Homo sapiens BLOC1S5-TXNDC5 TXNDC5 protein

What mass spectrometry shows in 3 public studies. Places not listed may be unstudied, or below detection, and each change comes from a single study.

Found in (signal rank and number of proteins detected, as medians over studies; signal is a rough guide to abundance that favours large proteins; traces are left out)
• LM2 cells; #530 of 7400 (1 study)
• iPSC-derived microglia; #1500 of 6500 (1 study)

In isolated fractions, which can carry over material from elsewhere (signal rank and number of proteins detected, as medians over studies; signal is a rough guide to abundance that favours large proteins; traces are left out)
• kidney organoids, cellular fraction; #360 of 4100 (1 study)
• glomerulus, cellular fraction; #400 of 2300 (1 study)
• kidney tubulointerstitium, cellular fraction; #440 of 2000 (1 study)
• kidney organoids, extracellular matrix; #680 of 3500 (1 study)